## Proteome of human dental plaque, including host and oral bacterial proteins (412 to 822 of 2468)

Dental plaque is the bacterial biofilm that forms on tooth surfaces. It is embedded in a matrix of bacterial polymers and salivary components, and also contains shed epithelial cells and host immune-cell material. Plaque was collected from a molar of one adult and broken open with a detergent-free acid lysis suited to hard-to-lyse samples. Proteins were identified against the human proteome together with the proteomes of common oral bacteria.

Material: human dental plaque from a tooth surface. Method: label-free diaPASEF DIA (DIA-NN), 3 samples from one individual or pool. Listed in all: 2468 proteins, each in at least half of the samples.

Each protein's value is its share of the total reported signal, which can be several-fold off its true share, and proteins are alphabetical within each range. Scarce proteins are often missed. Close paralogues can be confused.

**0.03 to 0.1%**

| id | accession | name | matched species |
| --- | --- | --- | --- |
| ackA | A0A2Z5QM04 |  |  |
| AN27039_0026 | A0A2Z5QLD6 |  |  |
| AN27039_0107 | A0A2Z5QLQ6 |  |  |
| AN27039_0248 | A0A2I1JPQ1 |  |  |
| AN27039_0284 | A0A2Z5QM76 |  |  |
| AN27039_0675 | A0A2Z5QNE9 |  |  |
| AN27039_0702 | A0A2Z5QN48 |  |  |
| AN27039_0754 | A0A2Z5QNG9 |  |  |
| AN27039_1095 | A0A2Z5QPF9 |  |  |
| AN27039_1104 | A0A2Z5QPE3 |  |  |
| AN27039_1236 | A0A2Z5QPN1 |  |  |
| AN27039_1294 | A0A2Z5QPX1 |  |  |
| AN27039_1678 | A0A2Z5QR06 |  |  |
| AN27039_1701 | A0A2Z5QQS0 |  |  |
| AN27039_1708 | A0A2Z5QR35 |  |  |
| AN27039_1993 | A0A2Z5QRI9 |  |  |
| AN27039_1998 | A0A2Z5QRS0 |  |  |
| AN27039_2316 | A0A2Z5QT06 |  |  |
| AN27039_2409 | A0A2Z5QY42 |  |  |
| AN27039_2525 | A0A2Z5QT46 |  |  |
| AN27039_2590 | A0A2Z5QTI6 |  |  |
| AN27039_2629 | A0A2I1JMJ6 |  |  |
| AN27039_2883 | A0A2Z5QU82 |  |  |
| AN27039_3152 | A0A2Z5QV03 |  |  |
| AN27039_3229 | A0A2Z5R0C5 |  |  |
| argG | A0A2Z5QSP8 |  |  |
| ARHGDIA | P52565 | Rho GDP-dissociation inhibitor 1 | Homo sapiens |
| ARPC2 | O15144 | Actin-related protein 2/3 complex subunit 2 | Homo sapiens |
| aspS | A0A2Z5QTB5 |  |  |
| atpD | A0A2I1XD15 | ATP synthase subunit beta | Neisseria sicca |
| B2M | P61769 | Beta-2-microglobulin | Homo sapiens |
| C3 | P01024 | Complement C3 | Homo sapiens |
| CDA | P32320 | Cytidine deaminase | Homo sapiens |
| clpB | Q8RHQ8 | Chaperone protein ClpB | Fusobacterium nucleatum |
| clpP | A0A2Z5QRY4 |  |  |
| CYK00_09040 | A0A2I1XAV2 | Aldehyde dehydrogenase | Neisseria sicca |
| CYK00_09045 | A0A2I1XAX7 | alcohol dehydrogenase | Neisseria sicca |
| cysK1 | A0A448PK93 | Cysteine synthase | Actinomyces viscosus |
| dapD | A0A448PLH3 | 2,3,4,5-tetrahydropyridine-2,6-dicarboxylate N-succinyltransferase | Actinomyces viscosus |
| EEF2 | P13639 | Elongation factor 2 | Homo sapiens |
| eno | A0A3P1YX50 | Enolase | Tannerella forsythia |
| eno | A0A0S3UGE8 | Enolase | Prevotella intermedia |
| ettA | A0A3S4X934 | Energy-dependent translational throttle protein EttA | Actinomyces viscosus |
| eutC | Q8RH35 | Ethanolamine ammonia-lyase small subunit | Fusobacterium nucleatum |
| fba | A0A081PNZ4 | Fructose-bisphosphate aldolase | Streptococcus mitis |
| FGA | P02671 | Fibrinogen alpha chain | Homo sapiens |
| FGB | P02675 | Fibrinogen beta chain | Homo sapiens |
| FGG | P02679 | Fibrinogen gamma chain | Homo sapiens |
| FN1165 | Q8REE2 | D-galactose/methyl-galactoside binding periplasmic protein MglB | Fusobacterium nucleatum |
| frr | A0A3S4VDN3 | Ribosome-recycling factor | Actinomyces viscosus |
| frr | A0A2X3XHT7 | Ribosome-recycling factor | Streptococcus sanguinis |
| fruA | A0A3S4VEL5 | EIIABC-Fru | Actinomyces viscosus |
| ftcD | Q8RFG0 | glutamate formimidoyltransferase | Fusobacterium nucleatum |
| gap | A0A3P1XKP3 | Glyceraldehyde-3-phosphate dehydrogenase | Tannerella forsythia |
| glnA_2 | A0A448PIN2 | Glutamine synthetase | Actinomyces viscosus |
| GPI | P06744 | Glucose-6-phosphate isomerase | Homo sapiens |
| GRN | P28799 | Progranulin | Homo sapiens |
| GSN | P06396 | Gelsolin | Homo sapiens |
| guaA | A0A2I1XBS1 | GMP synthase [glutamine-hydrolyzing] | Neisseria sicca |
| H2BC20P | Q6DN03 | Putative histone H2B type 2-C | Homo sapiens |
| HMPREF9200_0373 | F9N5K5 |  |  |
| HPX | P02790 | Hemopexin | Homo sapiens |
| HSPA8 | P11142 | Heat shock cognate 71 kDa protein | Homo sapiens |
| IGHG2 | P01859 | Immunoglobulin heavy constant gamma 2 | Homo sapiens |
| IGLV2-11 | P01706 | Immunoglobulin lambda variable 2-11 | Homo sapiens |
| ITGAM | P11215 | Integrin alpha-M | Homo sapiens |
| IVL | P07476 | Involucrin | Homo sapiens |
| KRT3 | P12035 | Keratin, type II cytoskeletal 3 | Homo sapiens |
| lacD | A0A150NFS4 | Tagatose 1,6-diphosphate aldolase | Streptococcus mitis |
| LCN2 | P80188 | Neutrophil gelatinase-associated lipocalin | Homo sapiens |
| ldh2 | A0A448PHR9 | L-lactate dehydrogenase | Actinomyces viscosus |
| LGALS3 | P17931 | Galectin-3 | Homo sapiens |
| lldD | A0A2I1XAN6 | Alpha-hydroxy-acid oxidizing protein | Neisseria sicca |
| LMNA | P02545 | Prelamin-A/C | Homo sapiens |
| lpdA | A0A2I1XDL8 | Dihydrolipoyl dehydrogenase | Neisseria sicca |
| luxS | A0A3S4VLB5 | S-ribosylhomocysteine lyase | Actinomyces viscosus |
| MDH2 | P40926 | Malate dehydrogenase, mitochondrial | Homo sapiens |
| metE | A0A3P1S9N8 | 5-methyltetrahydropteroyltriglutamate--homocysteine methyltransferase | Streptococcus sanguinis |
| metK | Q8RGE5 | S-adenosylmethionine synthase | Fusobacterium nucleatum |
| MYH10 | P35580 | Myosin-10 | Homo sapiens |
| MYL6 | P60660 | Myosin light polypeptide 6 | Homo sapiens |
| NCTC10951_01900 | A0A3S4WKA9 | ATP-dependent RNA helicase HrpA | Actinomyces viscosus |
| NCTC10951_02847 | A0A3S4ZAK8 | Uncharacterized protein conserved in bacteria | Actinomyces viscosus |
| nifJ | F9N7E2 |  |  |
| pdhD | A0A3S4X853 | Dihydrolipoyl dehydrogenase | Actinomyces viscosus |
| pgi | A0A081Q754 | Glucose-6-phosphate isomerase | Streptococcus mitis |
| pgk | A0A3P1SBV9 | Phosphoglycerate kinase | Streptococcus sanguinis |
| PGK1 | P00558 | Phosphoglycerate kinase 1 | Homo sapiens |
| PRDX1 | Q06830 | Peroxiredoxin-1 | Homo sapiens |
| ptpA_1 | A0A3S4V151 | Prolyl tripeptidyl peptidase | Actinomyces viscosus |
| pyk | A0A3S4VW62 | Pyruvate kinase | Actinomyces viscosus |
| rho | A0A448PKR3 | Transcription termination factor Rho | Actinomyces viscosus |
| rplA | A0A081QDS7 |  | Streptococcus mitis |
| rplB | Q8RIF8 | Large ribosomal subunit protein uL2 | Fusobacterium nucleatum |
| rplB | A0A0S3UJG9 | Large ribosomal subunit protein uL2 | Prevotella intermedia |
| rplC | A0A0B7GHV1 | Large ribosomal subunit protein uL3 | Streptococcus sanguinis |
| rplF | F9N6F5 |  |  |
| rplF | A0A2X3Y1U3 | Large ribosomal subunit protein uL6 | Streptococcus sanguinis |
| rplL | A0A081Q3K7 | Large ribosomal subunit protein bL12 | Streptococcus mitis |
| rplQ | A0A2I1XEH4 | Large ribosomal subunit protein bL17 | Neisseria sicca |
| rplS | A0A3S4WJA3 | Large ribosomal subunit protein bL19 | Actinomyces viscosus |
| rplV | Q8RIG0 | Large ribosomal subunit protein uL22 | Fusobacterium nucleatum |
| rpmI | A0A1R1H7A9 | Large ribosomal subunit protein bL35 | Actinomyces naeslundii |
| rpsB | Q8RIH7 | Small ribosomal subunit protein uS2 | Fusobacterium nucleatum |
| rpsE | A0A2I1XED0 | Small ribosomal subunit protein uS5 | Neisseria sicca |
| rpsF | A0A1R1GZJ9 | Small ribosomal subunit protein bS6 | Actinomyces naeslundii |
| rpsH | A0A2I1XEH9 | Small ribosomal subunit protein uS8 | Neisseria sicca |
| rpsJ | A0A1V0HCR3 | Small ribosomal subunit protein uS10 | Neisseria sicca |
| rpsK | A0A3S5EWM9 | Small ribosomal subunit protein uS11 | Actinomyces viscosus |
| S100A6 | P06703 | Protein S100-A6 | Homo sapiens |
| SBSN | Q6UWP8 | Suprabasin | Homo sapiens |
| SCEL | O95171 | Sciellin | Homo sapiens |
| sigA | A0A2Z5QU72 |  |  |
| SPRR1A | P35321 | Cornifin-A | Homo sapiens |
| SRSF4 | Q08170 | Serine/arginine-rich splicing factor 4 | Homo sapiens |
| tkt | A0A2I1XAF2 | Transketolase | Neisseria sicca |
| topA | A0A2Z5QNG7 |  |  |
| TPM3 | P06753 | Tropomyosin alpha-3 chain | Homo sapiens |
| tsf | Q8R600 | Elongation factor Ts | Fusobacterium nucleatum |
| TYMP | P19971 | Thymidine phosphorylase | Homo sapiens |
| UPI0000051345 | UPI0000051345 |  |  |
| UPI000005134C | UPI000005134C |  |  |
| UPI00000517B3 | UPI00000517B3 |  |  |
| UPI00000518B6 | UPI00000518B6 |  |  |
| UPI00000C9C89 | UPI00000C9C89 |  |  |
| UPI00000E2D04 | UPI00000E2D04 |  |  |
| UPI00000E2EEC | UPI00000E2EEC |  |  |
| UPI00000E32FE | UPI00000E32FE |  |  |
| UPI00001BF032 | UPI00001BF032 |  |  |
| UPI0001BEE4F5 | UPI0001BEE4F5 |  |  |
| UPI0001BEE5FA | UPI0001BEE5FA |  |  |
| UPI0001F89664 | UPI0001F89664 |  |  |
| UPI0001F8971A | UPI0001F8971A |  |  |
| UPI0002146846 | UPI0002146846 |  |  |
| UPI00066A3D28 | UPI00066A3D28 |  |  |
| UPI00066EF4EB | UPI00066EF4EB |  |  |
| UPI000F7843F3 | UPI000F7843F3 |  |  |
| UPI000F7A67DD | UPI000F7A67DD |  |  |
| UPI001CE41946 | UPI001CE41946 |  |  |
| UPI00232C6D66 | UPI00232C6D66 |  |  |
| UPI00232FAAAE | UPI00232FAAAE |  |  |
| UPI002556D47C | UPI002556D47C |  |  |
| UPI002557B1F1 | UPI002557B1F1 |  |  |
| UPI00290ADE39 | UPI00290ADE39 |  |  |
| UPI00290B8345 | UPI00290B8345 |  |  |
| UPI00291589DE | UPI00291589DE |  |  |
| WDR1 | O75083 | WD repeat-containing protein 1 | Homo sapiens |
| xynZ | A0A3S4V3F8 | Acyl-CoA:diacylglycerol acyltransferase | Actinomyces viscosus |
| ychF | A0A2Z5QMP0 |  |  |
| ygeW | F9N4T2 |  |  |
| ZG16B | Q96DA0 | Pancreatic adenocarcinoma up-regulated factor | Homo sapiens |

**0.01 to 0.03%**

| id | accession | description | organism |
| --- | --- | --- | --- |
| A2M | P01023 | Alpha-2-macroglobulin | Homo sapiens |
| accD5 | A0A3S4V9F8 | Probable propionyl-CoA carboxylase beta chain 5 | Actinomyces viscosus |
| acpP | A0A2I1XA46 | Acyl carrier protein | Neisseria sicca |
| ACTR2 | P61160 | Actin-related protein 2 | Homo sapiens |
| ACTR3 | P61158 | Actin-related protein 3 | Homo sapiens |
| AHCY | P23526 | Adenosylhomocysteinase | Homo sapiens |
| AHNAK | Q09666 | Neuroblast differentiation-associated protein AHNAK | Homo sapiens |
| ahpC | Q8R6D3 | Alkyl hydroperoxide reductase C | Fusobacterium nucleatum |
| AN27039_0180 | A0A2Z5QLX6 |  |  |
| AN27039_0272 | A0A2Z5QM10 |  |  |
| AN27039_0289 | A0A2Z5QS19 |  |  |
| AN27039_0386 | A0A2Z5QMA5 |  |  |
| AN27039_0480 | A0A2Z5QMR6 |  |  |
| AN27039_0529 | A0A2Z5QSN9 |  |  |
| AN27039_0567 | A0A2Z5QMX1 |  |  |
| AN27039_0835 | A0A2Z5QNU0 |  |  |
| AN27039_0946 | A0A2Z5QNW9 |  |  |
| AN27039_0981 | A0A2Z5QNX2 |  |  |
| AN27039_1048 | A0A2Z5QPF1 |  |  |
| AN27039_1248 | A0A2Z5QPX5 |  |  |
| AN27039_1278 | A0A2Z5QQ02 |  |  |
| AN27039_1279 | A0A2Z5QUV7 |  |  |
| AN27039_1292 | A0A2Z5QPN2 |  |  |
| AN27039_1402 | A0A2Z5QPY1 |  |  |
| AN27039_1453 | A0A2I1JRL5 |  |  |
| AN27039_1655 | A0A2Z5QQU6 |  |  |
| AN27039_1726 | A0A2Z5QQZ5 |  |  |
| AN27039_1749 | A0A2Z5QW79 |  |  |
| AN27039_1871 | A0A2Z5QR72 |  |  |
| AN27039_1943 | A0A2Z5QRC7 |  |  |
| AN27039_2000 | A0A2Z5QRX7 |  |  |
| AN27039_2002 | A0A2Z5QRI4 |  |  |
| AN27039_2060 | A0A2Z5QS32 |  |  |
| AN27039_2140 | A0A2Z5QSB8 |  |  |
| AN27039_2224 | A0A2Z5QSM4 |  |  |
| AN27039_2410 | A0A2Z5QT18 |  |  |
| AN27039_2504 | A0A2Z5QTH7 |  |  |
| AN27039_2543 | A0A2Z5QT73 |  |  |
| AN27039_2562 | A0A2Z5QT96 |  |  |
| AN27039_2612 | A0A2Z5QTC9 |  |  |
| AN27039_2644 | A0A2Z5QTX3 |  |  |
| AN27039_2655 | A0A2Z5QTI9 |  |  |
| AN27039_2707 | A0A2Z5QTQ4 |  |  |
| AN27039_2776 | A0A2Z5QU76 |  |  |
| AN27039_2804 | A0A2Z5QUC1 |  |  |
| AN27039_2898 | A0A2Z5QU78 |  |  |
| AN27039_3172 | A0A2Z5QV24 |  |  |
| AN27039_3223 | A0A2Z5QV80 |  |  |
| ANG | P03950 | Angiogenin | Homo sapiens |
| ANXA6 | P08133 | Annexin A6 | Homo sapiens |
| APMAP | Q9HDC9 | Adipocyte plasma membrane-associated protein | Homo sapiens |
| APOA1 | P02647 | Apolipoprotein A-I | Homo sapiens |
| ARG1 | P05089 | Arginase-1 | Homo sapiens |
| argD | A0A448PJM5 | Acetylornithine aminotransferase | Actinomyces viscosus |
| ARHGDIB | P52566 | Rho GDP-dissociation inhibitor 2 | Homo sapiens |
| ATP5F1B | P06576 | ATP synthase F(1) complex subunit beta, mitochondrial | Homo sapiens |
| BASP1 | P80723 | Brain acid soluble protein 1 | Homo sapiens |
| C1QB | P02746 | Complement C1q subcomponent subunit B | Homo sapiens |
| CAP1 | Q01518 | Adenylyl cyclase-associated protein 1 | Homo sapiens |
| CAPG | P40121 | Macrophage-capping protein | Homo sapiens |
| CAT | P04040 | Catalase | Homo sapiens |
| CFP | P27918 | Properdin | Homo sapiens |
| clpC | F9N708 |  |  |
| CRISP3 | P54108 | Cysteine-rich secretory protein 3 | Homo sapiens |
| CYK00_00385 | A0A2I1XEP1 | Dihydrolipoyllysine-residue succinyltransferase component of 2-oxoglutarate dehydrogenase complex | Neisseria sicca |
| CYK00_02590 | A0A2I1XE68 | Porin | Neisseria sicca |
| CYK00_02810 | A0A2I1XEA5 | Enoyl-[acyl-carrier-protein] reductase [NADH] | Neisseria sicca |
| CYK00_04485 | A0A2I1XD02 | Family 65 glycosyl hydrolase | Neisseria sicca |
| D8881_03920 | A0A3P1S5A9 | UPF0291 protein D8881_03920 | Streptococcus sanguinis |
| dapA_1 | A0A448PHJ6 | Dihydrodipicolinate synthase | Actinomyces viscosus |
| deaD | A0A3S4VCZ8 | RNA helicase | Actinomyces viscosus |
| devR_1 | A0A3S4X7R4 | Transcriptional regulatory protein devR (DosR) | Actinomyces viscosus |
| dnaK | Q8RH05 | Chaperone protein DnaK | Fusobacterium nucleatum |
| dnaK | A0A3P1XSS2 | Chaperone protein DnaK | Tannerella forsythia |
| dnaK | A0A081QHV5 | Chaperone protein DnaK | Streptococcus mitis |
| ECM1 | Q16610 | Extracellular matrix protein 1 | Homo sapiens |
| EEF1A1 | P68104 | Elongation factor 1-alpha 1 | Homo sapiens |
| EII39_02080 | A0A3P1S9C9 | EfeM/EfeO family lipoprotein | Streptococcus sanguinis |
| EII39_02580 | A0A3P1S825 | M42 family peptidase | Streptococcus sanguinis |
| EII40_07750 | A0A3P1XQY3 | methylmalonyl-CoA mutase | Tannerella forsythia |
| eno | A0A2I1XDB5 | Enolase | Neisseria sicca |
| eutB | A0A3P1S9Z9 | Ethanolamine ammonia-lyase large subunit | Streptococcus sanguinis |
| fba | A0A3S4WK93 | Fructose-bisphosphate aldolase | Actinomyces viscosus |
| FCN1 | O00602 | Ficolin-1 | Homo sapiens |
| ffh | A0A3S4VDQ4 | Signal recognition particle protein | Actinomyces viscosus |
| fimP | Q9X4D1 | Fimbrial subunit type 1 | Actinomyces viscosus |
| FLNA | P21333 | Filamin-A | Homo sapiens |
| FN0250 | Q8R6J3 | Uncharacterized protein | Fusobacterium nucleatum |
| FN0335 | Q8RGG3 | OmpA family protein | Fusobacterium nucleatum |
| FN1138 | Q8REG5 | Hypothetical cytosolic protein | Fusobacterium nucleatum |
| FN1252 | Q8RE70 | 34 kDa membrane antigen | Fusobacterium nucleatum |
| folB | A0A3S4V4B9 | Bifunctional folate synthesis protein | Actinomyces viscosus |
| frdA_2 | A0A448PQ66 | succinate dehydrogenase | Actinomyces viscosus |
| FTL | P02792 | Ferritin light chain | Homo sapiens |
| ftsH | A0A2Z5QMM8 |  |  |
| fucI | A0A3S4Z706 | L-fucose isomerase | Actinomyces viscosus |
| fusA_1 | F9N4I1 |  |  |
| fusA_2 | F9N6D7 |  |  |
| G6PD | P11413 | Glucose-6-phosphate 1-dehydrogenase | Homo sapiens |
| galK_1 | A0A448PHD5 | Galactokinase | Actinomyces viscosus |
| gap | A0A0S3UIF6 | Glyceraldehyde-3-phosphate dehydrogenase | Prevotella intermedia |
| gatB | A0A2Z5QLD1 |  |  |
| GBP6 | Q6ZN66 | Guanylate-binding protein 6 | Homo sapiens |
| GC | P02774 | Vitamin D-binding protein | Homo sapiens |
| GDI2 | P50395 | Rab GDP dissociation inhibitor beta | Homo sapiens |
| glmS | A0A3S5EWN0 | Glutamine--fructose-6-phosphate aminotransferase [isomerizing] | Actinomyces viscosus |
| glmU | A0A3S4VYY3 | Bifunctional protein GlmU | Actinomyces viscosus |
| glnA | A0A2I1X960 | Glutamine synthetase | Neisseria sicca |
| glpK | A0A2Z5QSB1 |  |  |
| GLRX | P35754 | Glutaredoxin-1 | Homo sapiens |
| gltX | Q8RDZ8 | Glutamate--tRNA ligase | Fusobacterium nucleatum |
| GLUL | P15104 | Glutamine synthetase | Homo sapiens |
| glyS | A0A150NTB9 | Glycine--tRNA ligase beta subunit | Streptococcus mitis |
| groEL | Q8R5X7 | Chaperonin GroEL | Fusobacterium nucleatum |
| H1-0 | P07305 | Histone H1.0 | Homo sapiens |
| HMGB1 | P09429 | High mobility group protein B1 | Homo sapiens |
| HMGB2 | P26583 | High mobility group protein B2 | Homo sapiens |
| HMPREF9200_1353 | F9N3A2 |  |  |
| HMPREF9200_1399 | F9N3E6 |  |  |
| HMPREF9200_1400 | F9N3E7 |  |  |
| HNRNPA2B1 | P22626 | Heterogeneous nuclear ribonucleoproteins A2/B1 | Homo sapiens |
| hutU | Q8RFC1 | Urocanate hydratase | Fusobacterium nucleatum |
| ideR_2 | A0A3S4VYU7 | Iron-dependent repressor IdeR | Actinomyces viscosus |
| IL1RN | P18510 | Interleukin-1 receptor antagonist protein | Homo sapiens |
| ileS | A0A448PK49 | Isoleucine--tRNA ligase | Actinomyces viscosus |
| ITGB2 | P05107 | Integrin beta-2 | Homo sapiens |
| KLK10 | O43240 | Kallikrein-10 | Homo sapiens |
| KNG1 | P01042 | Kininogen-1 | Homo sapiens |
| KRT12 | Q99456 | Keratin, type I cytoskeletal 12 | Homo sapiens |
| KRT74 | Q7RTS7 | Keratin, type II cytoskeletal 74 | Homo sapiens |
| KRT78 | Q8N1N4 | Keratin, type II cytoskeletal 78 | Homo sapiens |
| KTN1 | Q86UP2 | Kinectin | Homo sapiens |
| LAMB3 | Q13751 | Laminin subunit beta-3 | Homo sapiens |
| LDHA | P00338 | L-lactate dehydrogenase A chain | Homo sapiens |
| lysS | A0A2Z5QMI7 |  |  |
| mce | F9N3E9 |  |  |
| metE | A0A2I1XDP3 | 5-methyltetrahydropteroyltriglutamate--homocysteine methyltransferase | Neisseria sicca |
| metK | A0A2I1X9Y0 | S-adenosylmethionine synthase | Neisseria sicca |
| murA | A0A2Z5QV07 |  |  |
| NCTC10951_01103 | A0A3S4VJ95 | Uncharacterized oxidoreductase SAV2478 | Actinomyces viscosus |
| NCTC10951_02512 | A0A3S4WL61 | MT0933-like antitoxin protein | Actinomyces viscosus |
| ndk | A0A2Z5QS39 |  |  |
| nusA | A0A2Z5QXK0 |  |  |
| obg | A0A2Z5QUK5 |  |  |
| P4HB | P07237 | Protein disulfide-isomerase | Homo sapiens |
| PADI4 | Q9UM07 | Protein-arginine deiminase type-4 | Homo sapiens |
| pckA | A0A0S3UL62 | Phosphoenolpyruvate carboxykinase (ATP) | Prevotella intermedia |
| pflB | A0A2I1X9E6 | Formate acetyltransferase | Neisseria sicca |
| PGD | P52209 | 6-phosphogluconate dehydrogenase, decarboxylating | Homo sapiens |
| pgk | A0A3P1XV02 | Phosphoglycerate kinase | Tannerella forsythia |
| pheT | A0A2Z5QSQ9 |  |  |
| PI3 | P19957 | Elafin | Homo sapiens |
| pnp | A0A3S4X8V9 | Polyribonucleotide nucleotidyltransferase | Actinomyces viscosus |
| ppdK | A0A448PPK3 | Pyruvate, phosphate dikinase | Actinomyces viscosus |
| PPL | O60437 | Periplakin | Homo sapiens |
| proS | A0A3S4Z1A4 | Proline--tRNA ligase | Actinomyces viscosus |
| pyrB | A0A3P1S2W2 | Aspartate carbamoyltransferase | Streptococcus sanguinis |
| pyrE | A0A2Z5QSW8 |  |  |
| RETN | Q9HD89 | Resistin | Homo sapiens |
| RPL18 | Q07020 | Large ribosomal subunit protein eL18 | Homo sapiens |
| RPL4 | P36578 | Large ribosomal subunit protein uL4 | Homo sapiens |
| rplA | A0A2Z5QMA1 |  |  |
| rplC | A0A2I1XEC9 | Large ribosomal subunit protein uL3 | Neisseria sicca |
| rplC | A0A0S3UJT6 | Large ribosomal subunit protein uL3 | Prevotella intermedia |
| rplL | A0A1V0HCG4 | Large ribosomal subunit protein bL12 | Neisseria sicca |
| rplO | A0A2I1XED7 | Large ribosomal subunit protein uL15 | Neisseria sicca |
| rplR | A0A2I1XEG5 | Large ribosomal subunit protein uL18 | Neisseria sicca |
| rplS | A0A2I1XBQ8 | Large ribosomal subunit protein bL19 | Neisseria sicca |
| rplX | A0A2I1XEC6 | Large ribosomal subunit protein uL24 | Neisseria sicca |
| rplX | A0A2X3VZ42 | Large ribosomal subunit protein uL24 | Streptococcus sanguinis |
| rpmA | A0A1V0HCY3 | Large ribosomal subunit protein bL27 | Neisseria sicca |
| rpmB | A0A1D3UDK8 | Large ribosomal subunit protein bL28 | Tannerella forsythia |
| rpmB | A0A1V0HDC6 | Large ribosomal subunit protein bL28 | Neisseria sicca |
| rpmC | A0A1V0HC20 | Large ribosomal subunit protein uL29 | Neisseria sicca |
| rpmC | A0A0B7GKW1 | Large ribosomal subunit protein uL29 | Streptococcus sanguinis |
| rpmD | A0A3P1S1K0 | Large ribosomal subunit protein uL30 | Streptococcus sanguinis |
| rpoA | A0A2I1XEE5 | DNA-directed RNA polymerase subunit alpha | Neisseria sicca |
| RPS18 | P62269 | Small ribosomal subunit protein uS13 | Homo sapiens |
| RPS27A | P62979 | Ubiquitin-ribosomal protein eS31 fusion protein | Homo sapiens |
| rpsB | A0A1V0HCJ5 | Small ribosomal subunit protein uS2 | Neisseria sicca |
| rpsC | A0A1V0HBQ2 | Small ribosomal subunit protein uS3 | Neisseria sicca |
| rpsG | F9N6D6 |  |  |
| rpsG | A0A1V0HCI6 | Small ribosomal subunit protein uS7 | Neisseria sicca |
| rpsH | A0A3S4Z3Y5 | Small ribosomal subunit protein uS8 | Actinomyces viscosus |
| rpsJ | Q8RIF4 | Small ribosomal subunit protein uS10 | Fusobacterium nucleatum |
| rpsK | F9N6G5 |  |  |
| rpsM | A0A1V0HBJ5 | Small ribosomal subunit protein uS13 | Neisseria sicca |
| rpsN | A0A1V0HBF5 | Small ribosomal subunit protein uS14 | Neisseria sicca |
| rpsR | A0A1V0HDG4 | Small ribosomal subunit protein bS18 | Neisseria sicca |
| rpsR | A0A3P1YYX3 | Small ribosomal subunit protein bS18 | Tannerella forsythia |
| rpsU | A0A1V0HDW1 | Small ribosomal subunit protein bS21 | Neisseria sicca |
| S100A10 | P60903 | Protein S100-A10 | Homo sapiens |
| S100A11 | P31949 | Protein S100-A11 | Homo sapiens |
| S100P | P25815 | Protein S100-P | Homo sapiens |
| sepF | A0A2Z5QSZ0 |  |  |
| SERPINC1 | P01008 | Antithrombin-III | Homo sapiens |
| SH3BGRL3 | Q9H299 | SH3 domain-binding glutamic acid-rich-like protein 3 | Homo sapiens |
| SMIM3I_00932 | A0A150NW38 | signal-recognition-particle GTPase | Streptococcus mitis |
| SMIM3I_01333 | A0A150NW31 | Ribosome recycling factor | Streptococcus mitis |
| SPRR1B | P22528 | Cornifin-B | Homo sapiens |
| SPRR2A | P35326 | Small proline-rich protein 2A | Homo sapiens |
| TBC1D4 | O60343 | TBC1 domain family member 4 | Homo sapiens |
| thrS | A0A2Z5QYF9 |  |  |
| tpiA | A0A3P1XUN9 | Triosephosphate isomerase | Tannerella forsythia |
| tpl | Q8RHM6 | Tyrosine phenol-lyase | Fusobacterium nucleatum |
| TRIM29 | Q14134 | Tripartite motif-containing protein 29 | Homo sapiens |
| TUBA4A | P68366 | Tubulin alpha-4A chain | Homo sapiens |
| UBE2N | P61088 | Ubiquitin-conjugating enzyme E2 N | Homo sapiens |
| UPI0000051344 | UPI0000051344 |  |  |
| UPI0000051360 | UPI0000051360 |  |  |
| UPI0000051435 | UPI0000051435 |  |  |
| UPI00000516EC | UPI00000516EC |  |  |
| UPI0000051B2D | UPI0000051B2D |  |  |
| UPI000012BB3B | UPI000012BB3B |  |  |
| UPI00001685B5 | UPI00001685B5 |  |  |
| UPI00001BEC18 | UPI00001BEC18 |  |  |
| UPI00001BF0C8 | UPI00001BF0C8 |  |  |
| UPI00004C6B06 | UPI00004C6B06 |  |  |
| UPI00019FC4BA | UPI00019FC4BA |  |  |
| UPI00019FC4BD | UPI00019FC4BD |  |  |
| UPI0001BEE733 | UPI0001BEE733 |  |  |
| UPI0001CC55C0 | UPI0001CC55C0 |  |  |
| UPI0001CC5885 | UPI0001CC5885 |  |  |
| UPI0001CC5A2F | UPI0001CC5A2F |  |  |
| UPI0001DDBD2E | UPI0001DDBD2E |  |  |
| UPI0001E100BE | UPI0001E100BE |  |  |
| UPI0001F14B03 | UPI0001F14B03 |  |  |
| UPI0001F88BC3 | UPI0001F88BC3 |  |  |
| UPI0001F89409 | UPI0001F89409 |  |  |
| UPI0001FC1946 | UPI0001FC1946 |  |  |
| UPI0001FD361B | UPI0001FD361B |  |  |
| UPI0002018378 | UPI0002018378 |  |  |
| UPI0002145FF1 | UPI0002145FF1 |  |  |
| UPI00025836BC | UPI00025836BC |  |  |
| UPI0002583C90 | UPI0002583C90 |  |  |
| UPI00025B1A00 | UPI00025B1A00 |  |  |
| UPI000280D283 | UPI000280D283 |  |  |
| UPI000280D3A7 | UPI000280D3A7 |  |  |
| UPI0003748B90 | UPI0003748B90 |  |  |
| UPI0003AD4405 | UPI0003AD4405 |  |  |
| UPI00046C467A | UPI00046C467A |  |  |
| UPI0005E428B1 | UPI0005E428B1 |  |  |
| UPI00066A65BF | UPI00066A65BF |  |  |
| UPI00066A92C1 | UPI00066A92C1 |  |  |
| UPI00066BF05A | UPI00066BF05A |  |  |
| UPI00066D6EA4 | UPI00066D6EA4 |  |  |
| UPI00066DDF0A | UPI00066DDF0A |  |  |
| UPI0007E44C49 | UPI0007E44C49 |  |  |
| UPI0008074418 | UPI0008074418 |  |  |
| UPI0008074D5D | UPI0008074D5D |  |  |
| UPI000F7A3474 | UPI000F7A3474 |  |  |
| UPI0025549860 | UPI0025549860 |  |  |
| UPI002805577F | UPI002805577F |  |  |
| UPI002906E055 | UPI002906E055 |  |  |
| UPI00291238D0 | UPI00291238D0 |  |  |
| VTN | P04004 | Vitronectin | Homo sapiens |
| XRN2 | Q9H0D6 | 5'-3' exoribonuclease 2 | Homo sapiens |
| ycjO_4 | A0A3S4WJD9 | Inner membrane ABC transporter permease protein ycjO | Actinomyces viscosus |
| YWHAE | P62258 | 14-3-3 protein epsilon | Homo sapiens |
| YWHAH | Q04917 | 14-3-3 protein eta | Homo sapiens |